== ahpC (Alkyl hydroperoxide reductase C), Citrobacter rodentium [D2TMP6] ==

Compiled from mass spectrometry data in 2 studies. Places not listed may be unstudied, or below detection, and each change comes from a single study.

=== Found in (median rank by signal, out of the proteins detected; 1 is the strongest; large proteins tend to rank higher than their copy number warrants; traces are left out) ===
colon epithelium (Mus musculus with Citrobacter rodentium) [rank 2200 of 6300 (1 study)]

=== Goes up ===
wild-type C. rodentium-attached cells (6 dpi) vs uninfected [EpCAM+ colonic epithelial cells sorted from distal colon of C57BL/6 mice]: 25-fold (n=3)
CRM12 C. rodentium-attached cells (6 dpi) vs uninfected [EpCAM+ colonic epithelial cells sorted from distal colon of C57BL/6 mice]: 10-fold (n=3)
C. rodentium-attached vs non-attached cells, wild-type infection at 6 dpi [EpCAM+ colonic epithelial cells sorted from distal colon of C57BL/6 mice]: 12-fold (n=3)
C. rodentium-attached vs non-attached cells, CRM12 infection at 6 dpi [EpCAM+ colonic epithelial cells sorted from distal colon of C57BL/6 mice]: 5.2-fold (n=3)